GLT8D1 (Glycosyltransferase 8 domain-containing protein 1) in Sus scrofa

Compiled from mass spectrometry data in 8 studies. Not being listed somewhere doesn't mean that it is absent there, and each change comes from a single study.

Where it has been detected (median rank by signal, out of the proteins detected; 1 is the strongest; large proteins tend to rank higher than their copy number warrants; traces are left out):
- anterior pituitary cells: no. 1700 of 6400 (1 study)
- pancreas: no. 2800 of 6500 (2 studies, 2100 to 3400)
- endometrium: no. 3000 of 5100 (1 study)
- pancreatic ductal organoids: no. 3900 of 8300 (1 study)
- liver: no. 3500 of 5600 (1 study)

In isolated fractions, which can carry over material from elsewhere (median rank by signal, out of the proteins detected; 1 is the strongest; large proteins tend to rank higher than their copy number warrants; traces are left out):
- gastric parietal cells, stimulation-associated vesicles: no. 360 of 2400 (1 study)

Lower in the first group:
- backfat of Ningxiang barrow pigs; 240 days vs 60 days of age: 1.6-fold (n=3)
- backfat of Ningxiang barrow pigs; 360 days vs 60 days of age: 1.5-fold (n=3)